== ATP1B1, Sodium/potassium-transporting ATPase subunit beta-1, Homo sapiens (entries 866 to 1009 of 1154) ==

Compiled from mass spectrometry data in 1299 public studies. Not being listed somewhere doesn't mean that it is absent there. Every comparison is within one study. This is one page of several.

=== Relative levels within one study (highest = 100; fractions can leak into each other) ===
skull 100, vertebra 48, pelvis 26
stromal vascular fraction 100
U2OS cells 100, RPE1 cells 83, HCT116 cells 63, HEK293T cells 32
Huh7 cells 100, Hep3B cells 56, HuH-6 cells 56, SNU-387 cells 52, down to PH5CH hepatocytes 22
A431 cells 100, MCF7 cells 42, SK-MEL-2 cells 27, NCI-H2030 cells 24, down to K562 cells 1
SW1990 cells 100, AsPC-1 cells 88, HPAC cells 84, Panc 10.05 cells 37, down to MIA PaCa-2 cells 9
Huh7 cells 100, Hep3B cells 56, Huh-6 cells 55, HepG2 cells 52, down to PH5CH cells 21
NCI-H1437 cells culture medium 100, NCI-H1975 cells culture medium 42, NCI-H23 cells culture medium 6
GIN31 cells 100, GIN8 cells 83, GIN28 cells 68, astrocytes 42
GIN8 cells membranes 100, GIN28 cells membranes 71, GIN31 cells membranes 45, astrocytes membranes 23
IGROV1 cells 100, CaOV3 cells 94, JHOC-5 cells 76, KURAMOCHI cells 53, down to A2780 cells 8
fractions of neural stem cells: nucleus 100, whole 55, cytosol 39
fractions of DiFi cells: extracellular vesicles 100, heavy extracellular vesicles 88, non-vesicular fraction 21
MDA-MB-231 cells 100, MCF10A cells 26, BT-549 cells 1
terminal ileum 100, proximal colon 49, distal colon 45
fractions of HEK293T cells: REEP5-positive ER membrane vesicles 100, microsomes 93, whole 49
fractions of HEK293T cells: microsomes 100, SEC61b-positive ER membrane vesicles 59, whole 57
fractions of MDA-MB-231 cells: motile vesicles 100, large extracellular vesicles 76, blebbisomes 43, small extracellular vesicles 25

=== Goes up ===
PeS-9 (4 µM, 48 h) vs DMSO vehicle [human 22Rv1 prostate cancer cells]: 1.7× (n=3)
22Rv1 prostate cancer cells vs benign RWPE-1 cells, both in MEM [human 22Rv1 prostate cancer cells vs human RWPE-1 benign prostate epithelial cells]: 2.7× (n=3)
vemurafenib (24 h) vs untreated [human A375 melanoma cells]: 1.6× (n=3)
dexamethasone (1 µM, 48 h) vs untreated [human A549 lung adenocarcinoma cells]: 2× (n=4)
doxycycline-induced EWSR1-FLI1 knockdown vs untreated [human A673 Ewing sarcoma cells with doxycycline-inducible EWSR1-FLI1 shRNA]: 1.8× (n=3)
term vs second trimester gestation [extracellular vesicles isolated from human amniotic fluid]: 1.8× (n=6)
osteogenic induction for 14 days vs growth medium (day 0), mock control cells [human ASC/TERT1 adipose-derived mesenchymal stem cells carrying an empty vector]: 4.2× (n=3)
osteogenic induction for 14 days vs growth medium (day 0), control shRNA cells [human ASC/TERT1 adipose-derived mesenchymal stem cells carrying a control shRNA vector]: 4.2× (n=3)
SARS-CoV-2 infection vs mock [primary human brain astrocytes cultured from healthy cortical tissue]: 1.8× (n=3)
HIV-1 and SARS-CoV-2 co-infection vs mock [primary human brain astrocytes cultured from healthy cortical tissue]: 2.1× (n=3)
EBV infection (28 days) vs uninfected [primary B cells isolated from human peripheral blood and cultured]: 8.7× (n=3)
3D culture vs 2D culture [human C3A hepatocellular carcinoma cells]: 1.5× (n=3)
day 25 vs day 0 of differentiation [human cerebral organoids derived from stem cells]: 1.3× (n=4)
day 43 vs day 0 of differentiation [human cerebral organoids derived from stem cells]: 1.7× (n=4)
day 70 vs day 0 of differentiation [human cerebral organoids derived from stem cells]: 2.3× (n=4)
day 120 vs day 0 of differentiation [human cerebral organoids derived from stem cells]: 2.4× (n=4)
doxycycline-induced EWSR1-FLI1 knockdown vs untreated [human CHLA-10 Ewing sarcoma cells with doxycycline-inducible EWSR1-FLI1 shRNA]: 2.1× (n=3)
1% O2 vs 20% O2 for 7 days [primary human coronary artery endothelial cells cultured for 7 days]: 4.1× (n=5)
neurons vs neural progenitor cells [cortical neurons differentiated from human induced pluripotent stem cells vs neural progenitor cells differentiated from human induced pluripotent stem cells]: 52× (n=6)
cortical organoids (IDMA medium) vs undifferentiated iPSCs [10-week cortical organoids differentiated from human induced pluripotent stem cells vs human induced pluripotent stem cells (UCLiOO017-A-1 line)]: 9.4× (n=3)
cortical organoids (BrainPhys medium) vs undifferentiated iPSCs [10-week cortical organoids differentiated from human induced pluripotent stem cells vs human induced pluripotent stem cells (UCLiOO017-A-1 line)]: 16× (n=3)
FBL knockdown vs scrambled control, 48 h [cultured human cells]: 1.5× (n=3)
STM METTL3 inhibitor vs DMSO [cultured human cells]: 1.5× (n=4)
14 days of differentiation (PBS) vs undifferentiated [human neural stem cells differentiated in culture for 14 days vs human neural stem cells in culture]: 7.1× (n=3)
30 days of differentiation vs undifferentiated stem cells [human neocortex-derived neuroepithelial stem cell cultures]: 3.8× (n=3)
60 days of differentiation vs undifferentiated stem cells [human neocortex-derived neuroepithelial stem cell cultures]: 7.1× (n=3)
90 days of differentiation vs undifferentiated stem cells [human neocortex-derived neuroepithelial stem cell cultures]: 3.7× (n=3)
120 days of differentiation vs undifferentiated stem cells [human neocortex-derived neuroepithelial stem cell cultures]: 6.1× (n=2)
embryoid body differentiation vs undifferentiated stem cells [embryoid bodies differentiated from human HS980 embryonic stem cells vs human HS980 embryonic stem cells]: 1.3× (n=3)
Barrett's esophagus vs normal esophagus [esophageal biopsies from humans]: 3.9× (n=5)
doxycycline-induced EWSR1-FLI1 knockdown vs untreated [human EW-1 Ewing sarcoma cells with doxycycline-inducible EWSR1-FLI1 shRNA]: 1.7× (n=3)
doxycycline-induced EWSR1-FLI1 knockdown vs untreated [human EW-22 Ewing sarcoma cells with doxycycline-inducible EWSR1-FLI1 shRNA]: 1.8× (n=3)
doxycycline-induced EWSR1-FLI1 knockdown vs untreated [human EW-7 Ewing sarcoma cells with doxycycline-inducible EWSR1-FLI1 shRNA]: 1.8× (n=3)
5 µM DDI199 (48 h) vs untreated [patient-derived GNS166 glioma stem cells]: 1.8× (n=3)
5 µM FRB44 vs untreated [patient-derived GNS166 glioma stem cells cultured as adherent neural stem cell cultures]: 1.9× (n=4)
5 µM FRB56 vs untreated [patient-derived GNS166 glioma stem cells cultured as adherent neural stem cell cultures]: 1.8× (n=4)
YRDC knockdown vs control knockdown, both in high threonine medium [human GSC456 glioblastoma stem cells]: 2× (n=4)
hydrocortisone (2.75 µM, 48 h) vs vehicle [human H1944 lung adenocarcinoma cells grown after hormone deprivation]: 1.9× (n=3)
chloroquine vs untreated [human Hap1 cells]: 1.5× (n=2)
chloroquine vs untreated, both DDI2 knockout [human Hap1 cells]: 1.5× (n=2)
LYSET knockout vs wild type [lysosomes purified from human HEK293T cells]: 5.2× (n=3)
high-dose deoxynivalenol vs DMSO vehicle [differentiated human HepaRG hepatocyte-like cells]: 1.6× (n=4)
day 12 of hepatogenic differentiation vs day 0 undifferentiated [human induced pluripotent stem cells undergoing hepatogenic differentiation]: 4.2× (n=4)
day 12 of HC3X differentiation vs day 0 undifferentiated [human induced pluripotent stem cells undergoing hepatogenic differentiation]: 5.2× (n=4)
day 20 of HC3X differentiation vs day 0 undifferentiated [human induced pluripotent stem cells undergoing hepatogenic differentiation]: 5.6× (n=4)
testosterone, follistatin and myokine cocktail combined vs untreated [human embryonic stem cell-derived skeletal muscle myotubes (GENEA016 line) differentiated in culture]: 1.6× (n=3)
follistatin vs untreated [human embryonic stem cell-derived skeletal muscle myotubes (GENEA016 line) differentiated in culture]: 1.5× (n=3)
HCMV infection (72 h) vs mock, in wild-type cells [human HFF-1 foreskin fibroblasts]: 1.7× (n=4)
narciclasine (24 h) vs DMSO [human HMC3 microglial cells]: 1.6× (n=3)
Torin2 (24 h) vs DMSO [human HMC3 microglial cells]: 1.7× (n=3)
RSL3 vs vehicle (DMSO) [human HT-1080 fibrosarcoma cells]: 1.4× (n=3)
PHD2 and GSTP1 double knockout vs control [human HT29 colorectal cancer cells]: 1.5× (n=3)
induced hepatocytes vs iPSCs, both control [induced hepatocytes differentiated from human iPSCs in culture vs human induced pluripotent stem cells]: 4.6× (n=5)
Ngn2-induced neurons (18 days) vs hiPSCs [human hiPSC-derived Ngn2-induced neurons vs human hiPSCs]: 21× (n=2)
day 8 vs day 0 of neuronal differentiation [H9 human embryonic stem cells differentiating into induced neurons by NGN2 induction]: 1.6× (n=2)
day 10 vs day 0 of neuronal differentiation [H9 human embryonic stem cells differentiating into induced neurons by NGN2 induction]: 2.7× (n=2)
day 12 vs day 0 of neuronal differentiation [H9 human embryonic stem cells differentiating into induced neurons by NGN2 induction]: 2.9× (n=2)
FAM134A/B/C triple knockout vs wild type [day-12 induced neurons derived from human H9 embryonic stem cells]: 1.3× (n=3); this study has 2 more such comparisons
9 days of differentiation vs undifferentiated iPSCs [human iPSC-derived NGN2-induced glial-free excitatory neurons (igNeurons) differentiated from iPSCs]: 8.3× (n=3)
day 15 vs day 9 of differentiation [human iPSC-derived NGN2-induced glial-free excitatory neurons (igNeurons) differentiated from iPSCs]: 1.7× (n=3)
day 40 neurons vs undifferentiated iPSCs [human iPSC-derived NGN2-induced glial-free excitatory neurons (igNeurons) differentiated from iPSCs]: 31× (n=3)
day 7 of neuronal induction vs undifferentiated iPSCs [human iPSC-derived cells carrying doxycycline-inducible NGN2, cultured feeder-free]: 5.8× (n=3)
day 14 of neuronal induction vs undifferentiated iPSCs [human iPSC-derived cells carrying doxycycline-inducible NGN2, cultured feeder-free]: 8.2× (n=3)
lesional vs non-lesional skin of psoriasis patients [laser-microdissected inner epidermis (excluding stratum corneum) of human skin biopsies]: 3.4× (n=8)
lesional psoriasis skin vs healthy control skin [laser-microdissected inner epidermis (excluding stratum corneum) of human skin biopsies]: 4× (n=8)
day 60 vs day 5 of maturation, wild type [human iPSC-derived cardiomyocytes]: 19× (n=3)
day 60 vs day 5 of maturation, cTnC D65A mutant [human iPSC-derived cardiomyocytes]: 15× (n=3)
day 17 of differentiation vs day 0 [human induced pluripotent stem cells differentiated into keratinocytes in culture]: 6.4× (n=5)
day 7 of neuronal differentiation vs undifferentiated iPSCs [human KOLF2.1J iPSCs differentiated into neurons in culture]: 5.2× (n=5)
day 10 of neuronal differentiation vs undifferentiated iPSCs [human KOLF2.1J iPSCs differentiated into neurons in culture]: 6.5× (n=5)
day 14 of neuronal differentiation vs undifferentiated iPSCs [human KOLF2.1J iPSCs differentiated into neurons in culture]: 8.2× (n=5)
day 21 of neuronal differentiation vs undifferentiated iPSCs [human KOLF2.1J iPSCs differentiated into neurons in culture]: 9.8× (n=5)
day 28 of neuronal differentiation vs undifferentiated iPSCs [human KOLF2.1J iPSCs differentiated into neurons in culture]: 12× (n=5)
day 3 vs day 0 of doxycycline-induced NGN3 differentiation [human NGN3-inducible iPSC-derived neurons (NGN3m line) differentiated in culture]: 1.7× (n=3)
day 5 vs day 0 of doxycycline-induced NGN3 differentiation [human NGN3-inducible iPSC-derived neurons (NGN3m line) differentiated in culture]: 3.9× (n=3)
day 5 vs day 3 of doxycycline-induced NGN3 differentiation [human NGN3-inducible iPSC-derived neurons (NGN3m line) differentiated in culture]: 2.3× (n=3)
day 9 of differentiation vs day 0 iPSCs [human Ff-I01 iPSCs differentiated into hepatocyte-like cells in 2D culture]: 1.8× (n=3)
day 11 of differentiation vs day 0 iPSCs [human Ff-I01 iPSCs differentiated into hepatocyte-like cells in 2D culture]: 2.6× (n=3)
day 13 of differentiation vs day 0 iPSCs [human Ff-I01 iPSCs differentiated into hepatocyte-like cells in 2D culture]: 3.9× (n=3)
day 17 of differentiation vs day 0 iPSCs [human Ff-I01 iPSCs differentiated into hepatocyte-like cells in 2D culture]: 7.3× (n=2)
day 21 of differentiation vs day 0 iPSCs [human Ff-I01 iPSCs differentiated into hepatocyte-like cells in 2D culture]: 7.3× (n=3)
basal-out suspension culture vs Matrigel culture, both in differentiation medium for 6 days [human jejunal enteroids derived from adult stem cells]: 2.7× (n=4)
apical-out suspension culture vs Matrigel culture, both in differentiation medium for 6 days [human jejunal enteroids derived from adult stem cells]: 3.2× (n=4)
chronic BRAF-inhibitor resistant vs parental, both DMSO-treated [human K029A melanoma cells]: 7.5× (n=3)
imatinib-resistant ImR vs parental K562, both drug-free [human K562 chronic myeloid leukemia cells and their imatinib-resistant derivative ImR]: 1.7× (n=4)
50 µM forskolin (24 h) vs ethanol solvent control [human KGN granulosa tumor cells]: 1.7× (n=3)
differentiation day 4 (96 h) vs proliferating myoblasts (day -1) [immortalized human KM155C25 skeletal muscle satellite cells]: 1.5× (n=3)
apalutamide-resistant vs parental [human LNCaP prostate cancer cells grown in 2D culture]: 4.8× (n=3)
bicalutamide-resistant vs parental [human LNCaP prostate cancer cells grown as 3D organoids in matrix]: 2.2× (n=4)
apalutamide-resistant vs parental [human LNCaP prostate cancer cells grown as 3D organoids in matrix]: 3.3× (n=4)
LNCaP prostate cancer cells vs benign RWPE-1 cells, both in MEM [human LNCaP prostate cancer cells vs human RWPE-1 benign prostate epithelial cells]: 5.1× (n=3)
day 15 of differentiation vs day 0, wild type [human LUHMES cells differentiated towards neurons in culture]: 17× (n=3)
CL1-5 cell line vs CL1-0 cell line [membrane proteins from human lung adenocarcinoma cell lines]: 3.9× (n=3)
lung adenocarcinoma vs squamous cell carcinoma [formalin-fixed paraffin-embedded non-small cell lung cancer tissue]: 1.6× (n=14)
TGF-β1 (10 days) vs untreated [human MCF10A cells]: 1.6× (n=2)
FGF2 (24 h) vs control [human MCF-7 breast cancer cells]: 2.9× (n=3)
FGF4 (24 h) vs control [human MCF-7 breast cancer cells]: 2.7× (n=3)
co-culture with neural progenitor cells vs spheroids alone [human MCF-7 breast cancer cells FACS-sorted from 3D spheroids]: 1.3× (n=4)
tamoxifen-resistant (TAMR) vs parental, both serum-starved and unstimulated [human MCF7 breast cancer cells]: 1.6× (n=3)
palbociclib (7 days) vs DMSO, in serum-containing medium [human MDA-MB-231 breast cancer cells]: 2.2× (n=2)
palbociclib (7 days) vs DMSO, serum-free medium for the last 24 h [human MDA-MB-231 breast cancer cells]: 1.7× (n=3)
palbociclib (7 days) vs DMSO [serum-free culture medium of human MDA-MB-231 breast cancer cells]: 2.3× (n=3)
MDA-MB-231 triple-negative breast cancer cells vs non-tumorigenic MCF-10A cells [human MDA-MB-231 breast cancer cells vs human MCF-10A breast epithelial cells]: 3.9× (n=9)
doxycycline-induced EWSR1-FLI1 knockdown vs untreated [human MHH-ES-1 Ewing sarcoma cells with doxycycline-inducible EWSR1-FLI1 shRNA]: 2.3× (n=3)
PMA vs untreated [human MO3.13 oligodendroglial cell line]: 1.6× (n=3)
differentiation time point 10 vs time point 1 [human iPSC-derived patterned motor neurons]: 4× (n=2)
EZH2 inhibitor vs DMSO [human OCI-Ly18 diffuse large B cell lymphoma cells]: 1.6× (n=4)
radioresistant OE33R vs parental radiosensitive OE33P [human OE33 oesophageal adenocarcinoma cells]: 1.5× (n=4)
day 59 duct-like organoids vs day 13 pancreatic progenitors [pancreatic cells differentiated in vitro from human embryonic stem cell line HUES8]: 2.7× (n=3)
5 uM brequinar (24 h) vs DMSO [human PaTu-8988T pancreatic cancer cells]: 1.4× (n=3)
long-term zinc treatment vs untreated [human PC-3 prostate cancer cells]: 2.7× (n=3)
castration-resistant LNCaP-AI vs hormone-naive LNCaP tumours [orthotopic tumours from human LNCaP prostate cancer cells grown in the prostate of male nude mice]: 5.2× (n=3)
day 3 vs day 0 of neuronal induction, 2D culture [human ReNcell neural stem cells differentiated into neurons]: 1.7× (n=2)
day 8 vs day 0 of neuronal induction, 2D culture [human ReNcell neural stem cells differentiated into neurons]: 2.9× (n=2)
day 18 vs day 0 of neuronal induction, 2D culture [human ReNcell neural stem cells differentiated into neurons]: 2.7× (n=2)
day 3 vs day 0 of neuronal induction, 3D culture [human ReNcell neural stem cells differentiated into neurons]: 1.6× (n=2); this study has 2 more such comparisons
retinoic acid (7 days) vs vehicle [human SH-SY5Y neuroblastoma cells]: 1.6× (n=3)
retinoic acid in 10% FBS for 6 days vs undifferentiated [human SH-SY5Y neuroblastoma cells]: 2× (n=3)
retinoic acid in 3% FBS for 6 days vs undifferentiated [human SH-SY5Y neuroblastoma cells]: 1.8× (n=3)
day 60 vs day 40 [intact dorsal forebrain-enriched telencephalic organoids grown from human H9 embryonic stem cells]: 1.3× (n=3)
day 90 vs day 60 [intact dorsal forebrain-enriched telencephalic organoids grown from human H9 embryonic stem cells]: 1.8× (n=3)
MVA infection (12 h) vs mock-infected (12 h) [PMA-differentiated human THP-1 macrophages]: 1.3× (n=2)
PMA-differentiated M0 macrophages vs undifferentiated THP-1 monocytes [PMA-differentiated human THP-1 macrophages vs human THP-1 cells]: 2.5× (n=3)
prostratin vs untreated [human U1 promonocytic cells latently infected with HIV-1]: 1.4× (n=3)
CPSF6 knockdown vs non-silencing control, both at 39 °C [human U-2 OS osteosarcoma cells]: 1.7× (n=4)
prostratin vs untreated [human U937 promonocytic cells]: 1.3× (n=3)